# Large ribosomal subunit protein mL54 (MRPL54), Homo sapiens (entries 1 to 170 of 340)

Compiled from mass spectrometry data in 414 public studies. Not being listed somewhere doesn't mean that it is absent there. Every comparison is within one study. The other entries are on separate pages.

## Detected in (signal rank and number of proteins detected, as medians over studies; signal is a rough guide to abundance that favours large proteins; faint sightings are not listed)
* colorectal adenoma | rank 1100 of 5200 (2 studies, 970 to 1300)
* BeWo b30 cells | rank 1100 of 4000 (1 study)
* H1975 cells | rank 960 of 3000 (1 study)
* NCI-H1975 cells | rank 1600 of 7900 (1 study)
* NCI-H292 cells | rank 1500 of 6000 (1 study)
* glioblastoma primary cells | rank 1100 of 3200 (1 study)
* HSC-6 cells | rank 1200 of 3200 (1 study)
* colon goblet cells | rank 1800 of 6800 (1 study)
* differentiated neural progenitor cells | rank 1700 of 5900 (1 study)
* HEK293 Flp-In cells | rank 2100 of 8400 (1 study)
* leukemic stem/progenitor cells | rank 2100 of 7800 (1 study)
* HepG2 cells | rank 2000 of 7200 (11 studies, middle half 1700 to 2900)
* OCI-AML2 cells | rank 1200 of 2700 (1 study)
* myocardium | rank 1800 of 6000 (1 study)
* aortic smooth muscle cells | rank 1700 of 5300 (1 study)
* mobilized peripheral blood CD34+ cells | rank 2200 of 8300 (1 study)
* AMO-1 cells | rank 1700 of 5300 (1 study)
* KM12C cells | rank 2000 of 6800 (1 study)
* H1299 cells | rank 2100 of 7500 (2 studies, 1900 to 2300)
* H441 cells | rank 1800 of 5500 (2 studies)
* PSN1 cells | rank 2300 of 8900 (1 study)
* NUGC-4 cells | rank 1200 of 2300 (1 study)
* HMy2.C1R cells | rank 2200 of 7700 (1 study)
* CD8+ CAR-T cells | rank 2000 of 6400 (1 study)
* prostate cancer cells | rank 2300 of 8400 (2 studies, 1400 to 3200)
* A375R cells | rank 1900 of 5600 (1 study)
* kidney endothelial cells | rank 2300 of 8500 (1 study)
* LX-2 cells | rank 2200 of 7300 (2 studies, 1000 to 3300)
* T cells | rank 1700 of 4400 (3 studies, 1700 to 2100)
* SK-N-BE(2)-C cells | rank 1800 of 4700 (1 study)
* MM.1S cells | rank 1900 of 5400 (7 studies, 1200 to 3400)
* Flp-In 293 cells | rank 2300 of 7700 (1 study)
* H460 cells | rank 1500 of 3000 (1 study)
* brain endothelial cells | rank 2500 of 8500 (1 study)
* EBC-1 cells | rank 1900 of 5000 (2 studies, 1300 to 2500)
* intestine | rank 1300 of 2200 (1 study)
* CD4+ T cells | rank 2400 of 7700 (2 studies, 2300 to 2600)
* NCI-H2030 cells | rank 2100 of 5600 (2 studies, 1800 to 2300)
* lung endothelial cells | rank 2600 of 8500 (1 study)
* SNU-387 cells | rank 2200 of 6300 (2 studies, 1300 to 3100)
* MCF10A cells | rank 2400 of 7300 (4 studies, 1400 to 3300)
* pancreatic cancer cells | rank 1800 of 4000 (1 study)
* lymphoma cell lines | rank 2700 of 9100 (1 study)
* SW1463 cells | rank 2600 of 8600 (1 study)
* liver endothelial cells | rank 2600 of 8400 (1 study)
* LUHMES cells | rank 1900 of 4700 (2 studies, 1600 to 2200)
* DLD-1 cells | rank 2700 of 8900 (3 studies, 2600 to 3700)
* LPS141 cells | rank 2300 of 6600 (1 study)
* HEK293 cells | rank 2400 of 6700 (28 studies, middle half 1800 to 3300)
* A2780 cells | rank 2500 of 7600 (2 studies, 2200 to 2800)
* HEK293T cells | rank 2200 of 5800 (14 studies, middle half 1500 to 2400)
* T24 cells | rank 2500 of 7700 (2 studies, 2400 to 2700)
* endothelial colony forming cells | rank 2600 of 8300 (1 study)
* SK-MEL-2 cells | rank 2300 of 6600 (1 study)
* hematopoietic stem cells | rank 1700 of 3500 (1 study)
* K562 cells | rank 2400 of 6900 (13 studies, middle half 2000 to 3600)
* Huh7 cells | rank 2600 of 7900 (6 studies, 690 to 4400)
* aortic endothelial cells | rank 2800 of 8600 (1 study)
* LP-1 cells | rank 2700 of 8100 (1 study)
* HAP1 cells | rank 2500 of 6900 (6 studies, 1600 to 3400)
* SK-MEL-147 cells | rank 2700 of 8000 (1 study)
* Huh7 xenograft tumor (Homo sapiens with Mus musculus) | rank 2000 of 4400 (1 study)
* SCC-25 cells | rank 1700 of 3300 (1 study)
* T-REx-293 cells | rank 2500 of 7100 (2 studies, 1900 to 3200)
* AC16 cells | rank 2400 of 6500 (2 studies, 2100 to 2800)
* H4 cells | rank 2200 of 5100 (1 study)
* iPSC-derived astrocytes | rank 2500 of 6900 (2 studies, 970 to 4100)
* imBMEP-A cells | rank 1800 of 3500 (1 study)
* LNCaP cells | rank 2200 of 5000 (4 studies, 1800 to 5100)
* pancreatic cancer cell lines | rank 1800 of 3500 (1 study)
* pancreatic islets | rank 2600 of 6900 (1 study)
* OCI cells | rank 1700 of 2900 (1 study)
* teratoma | rank 1800 of 3400 (1 study)
* induced pluripotent stem cells | rank 2700 of 7900 (8 studies, middle half 2400 to 3200)
* 22Rv1 cells | rank 2500 of 6300 (4 studies, 630 to 4300)
* A549 cells | rank 2700 of 7200 (15 studies, middle half 2200 to 3400)
* OVCAR-3 cells | rank 2900 of 8700 (2 studies, 1600 to 4300)
* lung adenocarcinoma cells | rank 2600 of 7100 (2 studies, 2500 to 2800)
* colon organoids | rank 2700 of 7500 (1 study)
* A431 cells | rank 2800 of 7900 (3 studies, 1800 to 2900)
* OVCAR-8 cells | rank 2500 of 6300 (2 studies, 1700 to 3300)
* WM239A cells | rank 2700 of 7200 (1 study)
* HUVEC | rank 3000 of 8500 (3 studies, 1100 to 3500)
* Jurkat cells | rank 2600 of 6700 (8 studies, middle half 2200 to 3800)
* kidney | rank 1600 of 2500 (1 study)
* jejunal mucosa | rank 2600 of 6400 (1 study)
* OPM-2 cells | rank 3000 of 8100 (1 study)
* iPSC-derived cardiomyocytes | rank 2600 of 6300 (4 studies, 1200 to 3700)
* neural stem cells | rank 3000 of 8400 (2 studies, 2300 to 3700)
* BLM cells | rank 2900 of 7700 (1 study)
* exocrine pancreas | rank 2500 of 5800 (2 studies, 1600 to 3400)
* OCI-AML3 cells | rank 2100 of 4100 (3 studies, 1100 to 3900)
* KM12SM cells | rank 2800 of 6700 (1 study)
* blood outgrowth endothelial cells | rank 3100 of 8300 (1 study)
* HCT116 cells | rank 2600 of 6000 (17 studies, middle half 1600 to 3400)
* MCF7 cells | rank 2600 of 5700 (12 studies, middle half 2200 to 3800)
* CuFi-5 cells | rank 2100 of 3700 (1 study)
* N/TERT-1 keratinocytes | rank 2800 of 6900 (1 study)
* induced neurons | rank 2800 of 7000 (2 studies, 1600 to 4100)
* cardiac organoids | rank 2100 of 3900 (1 study)
* Panc-1 cells | rank 2900 of 7200 (4 studies, 2300 to 3700)
* bladder cancer cell lines | rank 2400 of 4900 (1 study)
* HLE-B3 cells | rank 2300 of 4600 (1 study)
* cancer cell lines | rank 2800 of 6600 (1 study)
* umbilical vein endothelial cells | rank 2600 of 5600 (2 studies, 2400 to 2700)
* cardiac endothelial cells | rank 3200 of 8400 (1 study)
* cancer-associated fibroblasts | rank 2800 of 6700 (2 studies, 2500 to 3200)
* HMEC-1 cells | rank 2000 of 3300 (1 study)
* 451Lu cells | rank 2200 of 4000 (1 study)
* intestinal organoid monolayers (Homo sapiens with microbial community) | rank 2800 of 6300 (1 study)
* mammary epithelial and breast cancer cell lines | rank 2300 of 4300 (1 study)
* SH-SY5Y cells | rank 3300 of 8400 (6 studies, 1300 to 4700)
* A549-ACE2 cells (Homo sapiens with Severe acute respiratory syndrome-related coronavirus) | rank 2500 of 4800 (1 study)
* TT cells | rank 3300 of 8100 (1 study)
* HepAD38 cells | rank 2400 of 4400 (1 study)
* MEG-01 cells | rank 3100 of 7300 (2 studies, 2200 to 4000)
* U937 cells | rank 2200 of 3700 (3 studies, 1100 to 4400)
* cultured breast cell line | rank 3100 of 6900 (1 study)
* pluripotent stem cells | rank 2800 of 5600 (1 study)
* A375 cells | rank 2900 of 6000 (7 studies, 890 to 3300)
* SW620 cells | rank 3200 of 7300 (2 studies, 1900 to 4500)
* peripheral blood AML blasts | rank 2700 of 5500 (1 study)
* THP-1 cells (Homo sapiens with Mycobacterium marinum) | rank 2100 of 3100 (1 study)
* Calu-3 cells | rank 3300 of 7400 (2 studies, 2600 to 3900)
* Ramos cells | rank 2800 of 5700 (2 studies, 1900 to 3800)
* MIA PaCa-2 cells | rank 3100 of 6800 (5 studies, 2500 to 4400)
* peripheral blood leukemia cells | rank 2900 of 5600 (3 studies, 2800 to 3000)
* SU.86.86 cells | rank 3400 of 7900 (1 study)
* U2OS cells | rank 3300 of 7600 (5 studies, 1300 to 6400)
* melanoma | rank 2700 of 4800 (1 study)
* HGEK-16 gingival keratinocytes | rank 2100 of 3100 (1 study)
* OV231 cells | rank 3300 of 7200 (1 study)
* AGS cells | rank 2800 of 5300 (3 studies, 2800 to 2900)
* iPSC-derived macrophages | rank 3300 of 7200 (2 studies, 2900 to 3700)
* MV4-11 cells | rank 2800 of 5200 (4 studies, 720 to 4400)
* MelJuso cells | rank 2300 of 3400 (1 study)
* CD34+ bone marrow cells | rank 2500 of 4100 (1 study)
* iPSC-derived microglia | rank 3200 of 6700 (2 studies, 2600 to 3900)
* left ventricle | rank 3000 of 5800 (2 studies, 1700 to 4300)
* BT-474 cells | rank 3100 of 6100 (3 studies, 2700 to 5500)
* proximal tubular epithelial cells | rank 3200 of 6400 (1 study)
* T47D cells | rank 2800 of 4800 (1 study)
* PLB-985 cells | rank 3100 of 5900 (1 study)
* A1847 cells | rank 2700 of 4400 (1 study)
* iPSC-derived neurons | rank 3400 of 7400 (4 studies, 2900 to 3700)
* pancreas | rank 3200 of 6200 (3 studies, 1300 to 3800)
* coronary artery endothelial cells | rank 2800 of 4800 (1 study)
* neural progenitor cells | rank 3500 of 7500 (2 studies, 3100 to 4000)
* HL-60 cells | rank 3100 of 5700 (3 studies, 2400 to 3900)
* keratinocytes | rank 2700 of 4300 (1 study)
* A549-ACE2 cells (Homo sapiens with Severe acute respiratory syndrome coronavirus 2) | rank 2900 of 5000 (2 studies, 2500 to 3300)
* KYSE-270 cells | rank 3800 of 8300 (1 study)
* AML blasts | rank 3000 of 5000 (1 study)
* MEL202 R625G-DEG cells | rank 3700 of 7900 (1 study)
* SW480 cells | rank 3500 of 6900 (5 studies, 660 to 5100)
* OKF6/TERT1 cells | rank 2700 of 4100 (1 study)
* colorectal tumor | rank 4200 of 10000 (1 study)
* RPE-1 cells | rank 2900 of 4600 (1 study)
* VL-17A cells | rank 3300 of 6100 (1 study)
* hepatocytes | rank 2800 of 4500 (1 study)
* primary hepatocytes | rank 3100 of 5400 (2 studies, 3000 to 3300)
* ME-1 cells | rank 3200 of 5800 (1 study)
* dermal lymphatic endothelial cells | rank 2900 of 4600 (1 study)
* PC-3 cells | rank 3700 of 7600 (3 studies, 3500 to 4200)
* SUM159PT cells | rank 3400 of 6200 (2 studies, 3300 to 3500)
* LGG275 astrocytoma cells | rank 3100 of 5300 (1 study)
* retinal pigment epithelium | rank 3700 of 7100 (1 study)
* liver | rank 3200 of 5400 (4 studies, 2500 to 3900)
* Kasumi-1 cells | rank 2900 of 4500 (1 study)
* gastric cancer cell lines | rank 3800 of 7500 (1 study)